Mus musculus Epdr1, Mammalian ependymin-related protein 1

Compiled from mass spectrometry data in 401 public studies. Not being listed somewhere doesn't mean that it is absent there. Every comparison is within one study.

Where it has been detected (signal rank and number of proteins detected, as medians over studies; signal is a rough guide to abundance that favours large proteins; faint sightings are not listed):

• podocytes — #83 of 7400 (1 study)
• microglia — #160 of 6000 (9 studies, middle half 87 to 270)
• dorsal root ganglion — #200 of 7900 (3 studies, 69 to 740)
• cultured microglia — #230 of 7000 (1 study)
• forebrain excitatory neurons — #210 of 4700 (1 study)
• reprogrammed hepatocytes — #230 of 3800 (1 study)
• brain interstitial fluid — #96 of 510 (1 study)
• hippocampal CA pyramidal cell layer — #370 of 3800 (1 study)
• inhibitory forebrain neurons — #430 of 3800 (1 study)
• astrocytes — #610 of 6800 (2 studies, 450 to 780)
• calvarial osteoblasts — #560 of 4800 (1 study)
• granulosa cells — #490 of 3200 (1 study)
• cerebrospinal fluid — #280 of 900 (8 studies, middle half 150 to 470)
• sciatic nerve — #680 of 5500 (6 studies, 280 to 1900)
• suprachiasmatic nucleus — #380 of 1500 (1 study)
• urine — #470 of 2000 (1 study)
• brainstem — #740 of 5000 (2 studies, 730 to 760)
• soleus muscle — #620 of 3500 (8 studies, middle half 430 to 810)
• MIN6 cells — #1100 of 8300 (1 study)
• skeletal muscle fibers — #510 of 1800 (1 study)
• C2C12 myotubes — #730 of 3700 (4 studies, 410 to 2600)
• neural stem cells — #810 of 4000 (3 studies, 700 to 2300)
• cortical cultures — #840 of 4200 (1 study)
• forebrain — #900 of 4700 (2 studies, 790 to 1000)
• tibialis anterior muscle — #600 of 2000 (3 studies, 590 to 710)
• dentate gyrus granule cell layer — #840 of 3700 (1 study)
• midbrain — #980 of 5100 (1 study)
• circle of Willis — #880 of 4000 (1 study)
• 3T3-L1 adipocytes — #780 of 3000 (1 study)
• splenic red pulp macrophages — #1200 of 6400 (1 study)
• pancreatic cancer cells — #1200 of 7100 (1 study)
• cortex — #940 of 4200 (3 studies, 370 to 1200)
• flexor digitorum brevis muscle — #600 of 1700 (1 study)
• dorsal root ganglion macrophages — #630 of 1900 (1 study)
• neuroblastoma tumor — #1300 of 8200 (2 studies, 920 to 1800)
• cerebellum — #1000 of 4500 (10 studies, middle half 840 to 1800)
• frontal cortex — #1100 of 5400 (2 studies, 690 to 1500)
• cerebral cortex — #1100 of 5000 (13 studies, middle half 770 to 1300)
• cortical cultures (Mus musculus with Human alphaherpesvirus 1) — #980 of 4100 (1 study)
• muscle stem cells — #1200 of 5900 (2 studies, 690 to 1700)
• extensor digitorum longus muscle — #910 of 3400 (2 studies, 450 to 1400)
• MEF cells — #1100 of 5100 (1 study)
• spinal cord stem cell cultures — #1100 of 4900 (1 study)
• hippocampus — #1100 of 4300 (42 studies, middle half 880 to 1400)
• hypothalamus — #1200 of 5000 (8 studies, middle half 1000 to 1600)
• olfactory bulb — #1000 of 3600 (3 studies, 990 to 1400)
• motor cortex — #780 of 2100 (1 study)
• skeletal muscle — #1000 of 3500 (14 studies, middle half 800 to 1400)
• cortico-hippocampal neurons — #1100 of 3800 (1 study)
• Y1 cells — #1000 of 3400 (1 study)
• triceps brachii muscle — #780 of 2000 (1 study)
• gastrocnemius muscle — #970 of 3100 (6 studies, 540 to 3000)
• cancer-associated fibroblasts — #1300 of 5500 (1 study)
• medial prefrontal cortex — #870 of 2400 (1 study)
• brain — #1300 of 5000 (41 studies, middle half 860 to 1900)
• brain endothelial cells — #1300 of 5200 (2 studies, 1000 to 1500)
• skin fibroblasts — #1300 of 5400 (1 study)
• thoracic aorta — #1600 of 7900 (1 study)
• striatum — #1300 of 5100 (9 studies, middle half 1100 to 2000)
• tenocytes — #1500 of 6200 (1 study)
• prefrontal cortex — #1400 of 5600 (4 studies, 1100 to 2900)
• spinal cord — #1200 of 3400 (4 studies, 810 to 1400)
• peritoneal mast cells — #1400 of 4700 (1 study)
• spinal cord neural stem cells — #1500 of 5400 (1 study)
• rectus femoris muscle — #1100 of 2700 (1 study)
• hippocampal slice culture — #870 of 1800 (1 study)
• embryonic fibroblasts — #1700 of 6400 (18 studies, middle half 1400 to 2500)
• NCU10K cells — #1300 of 3600 (1 study)
• tendon — #1300 of 3600 (1 study)
• femur — #1300 of 3700 (2 studies, 390 to 2200)
• muscle — #1300 of 3500 (2 studies, 1100 to 1500)
• Purkinje cells — #1100 of 2600 (1 study)
• peripheral nerve — #1200 of 2900 (1 study)
• diaphragm — #1800 of 6100 (1 study)
• ventral mesencephalon — #890 of 1500 (1 study)
• cortical GFP-negative cells — #1500 of 3900 (2 studies, 460 to 2600)
• medial forebrain bundle — #930 of 1500 (1 study)
• NIH-3T3 cells — #1700 of 4900 (3 studies, 1700 to 3000)
• quadriceps muscle — #1400 of 3100 (3 studies, 1300 to 2900)
• AML12 cells — #1900 of 5800 (2 studies, 1400 to 2400)
• thalamus — #2400 of 8800 (1 study)
• aorta — #1600 of 4000 (4 studies, 320 to 2200)
• cortical neurons — #1900 of 5100 (4 studies, 1400 to 2500)
• lung fibroblasts — #2200 of 7100 (1 study)
• primary myoblasts — #1900 of 5000 (2 studies, 1800 to 1900)
• muscle-tendon junction — #1600 of 3400 (1 study)
• cerebral microvessels — #1300 of 2300 (1 study)
• lens — #1500 of 3100 (2 studies, 1500 to 1600)
• mixed forebrain culture — #1600 of 3300 (1 study)
• ovary — #2400 of 6900 (2 studies, 800 to 4000)
• cortical astrocytes — #1800 of 3900 (2 studies, 620 to 3000)
• hippocampal neurons — #2500 of 7300 (2 studies, 630 to 4400)
• pericytes — #2100 of 5000 (1 study)
• bone marrow-derived macrophages — #2100 of 4900 (6 studies, 1200 to 5500)
• cultured hippocampal neurons — #2000 of 4400 (1 study)
• forearm bone — #2400 of 6400 (1 study)
• heart — #2100 of 4800 (13 studies, middle half 2000 to 2500)
• primary neurons — #2900 of 9200 (1 study)
• small cell lung cancer cells — #2300 of 5700 (1 study)
• ventral tegmental area — #1700 of 3200 (1 study)
• pelvis — #2400 of 6100 (1 study)
• hippocampal graft (Homo sapiens with Mus musculus) — #2700 of 7600 (1 study)
• alveolar type 2 cells — #1900 of 3700 (1 study)
• C2C12 cells — #2400 of 6100 (2 studies, 1600 to 3300)
• KPK cells — #1900 of 3700 (1 study)
• KP-1 cells — #1900 of 3600 (1 study)
• left atrium — #2300 of 5300 (2 studies, 1900 to 2700)
• preCFU-E bone marrow progenitors — #2100 of 4400 (1 study)
• fibroblasts — #2900 of 7900 (1 study)
• lung — #3000 of 7900 (7 studies, 1600 to 3700)
• right ventricle — #2300 of 4900 (3 studies, 1800 to 3400)
• nucleus pulposus — #2200 of 4300 (1 study)
• pancreatic cancer organoids — #2500 of 5100 (1 study)
• left ventricle — #2400 of 4900 (4 studies, 1900 to 3300)
• Pfa1 embryonic fibroblasts — #1800 of 2800 (1 study)
• B16 cells — #2600 of 5600 (1 study)
• lymph node fibroblastic reticular cells — #1900 of 2800 (1 study)
• lung tumor — #2700 of 5500 (1 study)
• bone marrow — #3200 of 7600 (2 studies, 2800 to 3600)
• Neuro-2a cells — #3100 of 7200 (2 studies, 2000 to 4100)
• subcutaneous adipose tissue — #2900 of 6200 (2 studies, 1500 to 4200)
• pancreatic islets — #3200 of 7200 (4 studies, 1900 to 3800)
• right atrium — #2800 of 5500 (2 studies, 2300 to 3300)
• spinal cord macrophages — #3500 of 8400 (1 study)
• retina — #3000 of 6100 (3 studies, 2200 to 3000)
• LLC cells — #2800 of 5500 (1 study)
• visceral adipose tissue — #3100 of 6300 (2 studies, 2200 to 4000)
• Ba/F3 cells — #2800 of 5300 (2 studies, 2400 to 3300)
• calvaria — #2700 of 4600 (1 study)
• preMegE bone marrow progenitors — #2600 of 4200 (1 study)
• neural retina — #3300 of 6200 (2 studies, 3000 to 3600)
• intestinal epithelial cells — #3600 of 7300 (1 study)
• heart left ventricle — #2700 of 4200 (1 study)
• jejunum — #3100 of 5400 (3 studies, 2100 to 5100)
• liver sinusoidal endothelial cells — #3400 of 6500 (1 study)
• stomach — #3800 of 8000 (2 studies, 3100 to 4500)
• intestine — #3700 of 7800 (2 studies, 3100 to 4400)
• retinal progenitor cells — #2900 of 4700 (1 study)
• kidney — #3600 of 6800 (7 studies, 2400 to 6100)
• spleen — #3900 of 7800 (8 studies, middle half 3100 to 4000)
• subcutaneous white adipose tissue — #3700 of 6900 (2 studies)
• pancreatic epithelial cells — #3300 of 5400 (1 study)
• iKras PDAC cells — #3300 of 5100 (1 study)
• gonadal white adipocytes — #4000 of 7600 (1 study)
• liver — #3800 of 6400 (24 studies, middle half 3000 to 4300)
• large intestine — #4100 of 7300 (1 study)
• testis — #4600 of 8900 (2 studies, 4100 to 5000)
• CD8+ T cells — #4300 of 7700 (3 studies, 1700 to 4300)
• nucleus accumbens — #3600 of 5400 (1 study)
• somites — #4300 of 7500 (1 study)
• brown adipose tissue — #3900 of 6000 (3 studies, 3600 to 4000)
• embryonic stem cells — #4200 of 6600 (4 studies, 3700 to 5000)
• posterior presomitic mesoderm — #4500 of 7400 (1 study)
• anterior presomitic mesoderm — #4600 of 7500 (1 study)
• E0771 cells — #4100 of 6000 (1 study)
• mast cells — #4400 of 6600 (1 study)
• γδT17 cells — #4200 of 6100 (1 study)
• spermatogonia — #5000 of 7300 (1 study)
• colon — #5700 of 9400 (2 studies, 5000 to 6500)

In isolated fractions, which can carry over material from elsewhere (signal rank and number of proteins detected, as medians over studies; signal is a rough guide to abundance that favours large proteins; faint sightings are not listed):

• dental epithelium, nucleus — #150 of 2000 (1 study)
• brain microvessels, microvascular fragments — #370 of 9100 (1 study)
• 9091 pancreatic cancer cells, culture medium — #210 of 2700 (1 study)
• cerebral cortex, synaptosomes — #430 of 8100 (1 study)
• cancer-associated fibroblasts, culture medium — #390 of 3400 (1 study)
• 8661 pancreatic cancer cells, culture medium — #340 of 2600 (1 study)
• hippocampus, cytosol — #640 of 7800 (1 study)
• astrocytes, culture medium — #440 of 3400 (1 study)
• cortical cultures, culture medium — #400 of 2500 (1 study)
• cerebral cortex, cytosol — #720 of 8200 (1 study)
• C2C12 myotubes, culture medium — #310 of 1200 (1 study)
• cortical cultures, culture medium (Mus musculus with Human alphaherpesvirus 1) — #540 of 2600 (1 study)
• hippocampus, synaptosomes — #700 of 4000 (4 studies, 480 to 1000)
• reprogrammed hepatocytes, culture medium — #470 of 1700 (1 study)
• brain, mitochondria — #590 of 2400 (3 studies, 440 to 900)
• brain, extracellular vesicles — #830 of 3700 (1 study)
• frontal cortex, synaptosomes — #810 of 2800 (1 study)
• inferior colliculus, synaptosome-enriched P2 fraction — #1300 of 4700 (1 study)
• striatum, synaptosomes — #2000 of 7800 (1 study)

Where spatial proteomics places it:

• lysosome — E14TG2a cells
• mitochondrion (UniProt gives lysosome and secreted) — liver

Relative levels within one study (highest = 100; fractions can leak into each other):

• brain 100, kidney 22, liver 21
• microglia 100, cultured microglia 91, BV-2 cells 1
• brain 100, kidney 36, liver 31
• brain 100, skeletal muscle 60, heart 32, bone marrow 14, down to small intestine 8
• dorsal root ganglion 100, sciatic nerve 27, dorsal spinal cord 17, paw skin 1
• fractions of 4T1 cells: motile vesicles 100, 2800 g pellet 20, blebbisomes 17, large extracellular vesicles 6, down to small extracellular vesicles 5

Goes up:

• Lactobacillus reuteri lysate vs untreated, day 8 of differentiation [3T3-L1 adipocytes differentiated in culture]: 1.6-fold (n=4)
• high-fat diet vs normal chow diet [aorta arch of adult male Ldlr-/- mice]: 3.1-fold (n=5)
• Lamp2a knockout vs wild type [cortex and hippocampus of mouse brain]: 1.6-fold (n=3)
• 4 weeks vs 1 week of age [brain of C57BL/6J mice]: 2.4-fold (n=9)
• germline Ucp1 knockout vs wild type [brown adipose tissue of adult mice]: 2-fold (n=8)
• Zbed6 knockout vs wild type [C2C12 mouse myoblast cells]: 2-fold
• Igf2 GGCT motif deletion vs wild type [C2C12 mouse myoblast cell lysates]: 1.6-fold
• sorafenib vs DMSO [C2C12 mouse myotubes]: 2-fold (n=3)
• pexidartinib (PLX3397) microglia depletion vs untreated control [cerebrospinal fluid of 3-month-old C57BL/6J mice]: 2.1-fold (n=9)
• CYLD-deficient vs wild-type, day 3 of reprogramming [mouse embryonic fibroblasts and early iPSC colonies during reprogramming with Yamanaka factors]: 1.6-fold (n=3)
• day 3 vs day 0 of reprogramming, CYLD-deficient [mouse embryonic fibroblasts and early iPSC colonies during reprogramming with Yamanaka factors]: 1.6-fold (n=3)
• Dmxl1 and Dmxl2 double knockout vs control sgRNA [conditioned Opti-MEM medium (secretome) of doxycycline-induced Cas9 mouse embryonic fibroblasts]: 14-fold (n=5)
• 72 h vs 0 h [mouse embryonic stem cell-derived gastruloids]: 1.6-fold (n=3)
• 96 h vs 0 h [mouse embryonic stem cell-derived gastruloids]: 2.1-fold (n=3)
• 120 h vs 0 h [mouse embryonic stem cell-derived gastruloids]: 1.6-fold (n=3)
• 48 h vs 0 h [mouse embryonic stem cell-derived gastruloids]: 2-fold (n=3)
• Taz knockout vs wild type, both on regular chow [heart of mice fed regular chow or nicotinamide riboside chow]: 1.8-fold (n=6)
• high-fat diet-induced obesity vs chow-fed control [inguinal white adipose tissue of adult male C57BL/6J mice]: 1.9-fold (n=5)
• hepatocyte Tsc1 knockout with RagA GTP vs wild type [livers of adult female mice after 24 h fasting]: 2.9-fold (n=4)
• liver-specific Lonp1 knockout vs wild type [liver of mice]: 4.7-fold (n=3)
• hepatocyte-specific Atg7 knockout vs control [cytoplasmic fraction of livers from 3-month-old C57BL/6 mice]: 3.6-fold
• hepatocyte Atg7 knockout with p62 S351A vs control [cytoplasmic fraction of livers from 3-month-old C57BL/6 mice]: 2.9-fold
• C26 tumour-bearing cachexia vs PBS control, both vehicle-treated [liver of adult male CD2F1 mice]: 2-fold (n=4)
• treadmill exercise training vs sedentary, both on a high-fat diet [liver of mice]: 1.6-fold (n=8)
• 450 mOsm/l medium vs 350 mOsm/l control, both at 37 °C [quiescent primary lung fibroblasts from mice, grown to confluence in culture]: 1.3-fold (n=2)
• IgE, IL-4 and IL-33 vs untreated [cultured primary mouse mast cells]: 1.6-fold (n=4)
• beta-cell Vps41 knockout vs floxed control [pancreatic islets of female mice]: 1.7-fold (n=3)
• 24 h 2D culture of primary hepatocytes vs whole liver [primary hepatocytes isolated from liver of adult male C57BL/6NTac mice and 2D-cultured vs liver of adult male C57BL/6NTac mice]: 2.9-fold (n=8)
• Stra8-Cre Rnu11 (U11 snRNA) knockout vs control [testes of postnatal day 14 mice]: 1.7-fold (n=3)

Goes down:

• low-quality vs standard-quality feeder layer, medium at 6 h [conditioned medium of lethally irradiated mouse 3T3-J2 fibroblast feeder cells]: 1.8-fold (n=3)
• trametinib plus nintedanib (3 days) vs untreated [secreted proteins in concentrated culture supernatant of mouse 9091 pancreatic cancer cells]: 2.9-fold (n=3)
• trametinib plus nintedanib (7 days) vs untreated [secreted proteins in concentrated culture supernatant of mouse 9091 pancreatic cancer cells]: 1.8-fold (n=3)
• high-fat diet vs regular chow diet, 3 months [aorta of Ldlr-deficient mice]: 1.6-fold (n=4)
• high-fat diet vs regular chow diet, 6 months [aorta of Ldlr-deficient mice]: 3-fold (n=4)
• voluntary wheel running vs sedentary, female mice at ZT4 [biceps femoris muscle of young mice]: 1.5-fold (n=3)
• CD3/CD28 stimulation for 48 h vs not stimulated, Foxk1 knockout [CD8+ T cells from wild-type mice]: quantified only in KO unstimulated (n=4)
• 24 h of epiblast-like cell induction vs untreated [mouse embryonic stem cells (E14TG2a) differentiated towards epiblast-like cells]: 2.8-fold (n=4)
• medium from Atg7 knockout adipocytes vs medium from wild type adipocytes, both on high-fat diet [medium conditioned for 24 h by gonadal white adipose tissue adipocytes from high-fat-diet-fed mice]: 1.8-fold (n=4)
• Rbm20 P635L knock-in vs wild type [NP-40 soluble fraction of left ventricles of 14-17 week old mice]: 1.3-fold (n=6)
• Rbm20 R636Q knock-in vs wild type [NP-40 soluble fraction of left ventricles of 14-17 week old mice]: 1.5-fold (n=6)
• Kras G12D induction (doxycycline 24 h) vs uninduced [organic phase (non-RNA-bound) protein fraction (OOPS) of mouse iKras pancreatic ductal adenocarcinoma cells]: 1.5-fold (n=8)
• 4 weeks vs 1 week of age [kidney of C57BL/6J mice]: 3.6-fold (n=10)
• CGI-58 ASO vs control ASO, both on CDAHFD [liver of mice fed a choline-deficient, L-amino acid-defined, high-fat diet]: 1.8-fold (n=6)
• 4 weeks vs 1 week of age [liver of C57BL/6J mice]: 2.3-fold (n=10)
• p62 T352A knock-in vs p62 wild type, both with hepatocyte Atg7 knockout [cytoplasmic fraction of livers from 3-month-old C57BL/6 mice]: 4.7-fold
• high-fat diet vs normal chow diet [liver of mice]: 2.3-fold (n=8)
• IL-4 vs untreated [cultured primary mouse mast cells]: 1.5-fold (n=4)
• APP NL-G-F knock-in vs wild type, 12 months old [CD11b-positive microglia isolated from cerebrum of mice]: 1.5-fold (n=3)
• BB94 vs DMSO [conditioned medium of cultured pancreatic cancer cells derived from KPCP mouse tumors]: 1.6-fold (n=3)
• 4 weeks vs 1 week of age [spleen of C57BL/6J mice]: 2-fold (n=10)
• 8 weeks vs 4 weeks of age [spleen of C57BL/6J mice]: 1.7-fold (n=10)

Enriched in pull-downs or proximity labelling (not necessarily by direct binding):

• light irradiation (100 mA) vs no light [biotin-labeled proteins enriched from mouse cerebellum after in vivo photo-proximity labeling with GRID2 nanobody Nb381-DBF and labeling reagent 2]: quantified only in light 100 mA (n=2)
• LysoTag lysosome IP vs mock IP, wild-type VPS35 [anti-HA pull-downs from immortalized mouse embryonic fibroblasts]: 38-fold (n=6)
• LysoTag lysosome IP vs mock IP, VPS35 D620N [anti-HA pull-downs from immortalized mouse embryonic fibroblasts]: 67-fold (n=6)
• LysoTag lysosome IP vs mock IP [anti-HA pull-downs from homozygous VPS35 D620N knock-in mouse embryonic fibroblasts]: 28-fold (n=6)
• TMEM192-3xHA Lyso-IP vs TMEM192-2xFlag control IP [lysosomal immunoprecipitates from doxycycline-inducible Cas9 mouse embryonic fibroblasts expressing TMEM192 tags]: 4.8-fold (n=4)
• LysoTag (L+) lysosome IP vs control (L-) IP [lysosome immunoprecipitates from liver of adult mice]: 160-fold (n=3)
• TMEM192-3xHA anti-HA LysoIP vs untagged background, cells without human APOE [anti-HA lysosome immunoprecipitates from mouse Neuro-2a neuroblastoma cells]: 280-fold (n=3)
• TMEM192-3xHA anti-HA LysoIP vs untagged background, cells expressing human APOE3 [anti-HA lysosome immunoprecipitates from mouse Neuro-2a neuroblastoma cells]: 290-fold (n=3)
• TMEM192-3xHA anti-HA LysoIP vs untagged background, cells expressing human APOE4 [anti-HA lysosome immunoprecipitates from mouse Neuro-2a neuroblastoma cells]: 650-fold (n=3)

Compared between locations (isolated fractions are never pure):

• MoVes vs small EVs [extracellular vesicles from mouse 4T1 breast cancer cells]: 24-fold higher (n=3)
• MoVes vs large EVs [extracellular vesicles from mouse 4T1 breast cancer cells]: 13-fold higher (n=3)
• MDVs vs parental mitochondria, PINK1 wild-type [Mus musculus brain]: 4.1-fold higher (n=3)
• MDVs vs parental mitochondria, PINK1 knockout [Mus musculus brain]: 4.1-fold higher (n=3)
• pericentric heterochromatin vs whole nuclei, brain [Mus musculus brain]: quantified only in brain nuclei (n=3)
• cerebellum vs hippocampus, males [Mus musculus synaptic membranes]: 2-fold higher (n=4)
• GFP-positive interneurons vs GFP-negative cells, both from sham mice [Mus musculus]: 2-fold lower (n=6)
• dorsal spinal cord vs dorsal root ganglia [Mus musculus]: 5.8-fold lower (n=6)
• kidney vs brain [Mus musculus]: 4.7-fold lower (n=2)
• kidney vs brain [Mus musculus]: 2.8-fold lower (n=2)
• left atrium vs left ventricle [heart tissue of mice]: 1.8-fold higher (n=3)
• liver vs brain [Mus musculus]: 4.9-fold lower (n=2)
• liver vs brain [Mus musculus]: 3.3-fold lower (n=2)
• sorted mast cells vs total peritoneal exudate cells [Mus musculus]: 15-fold higher (n=6)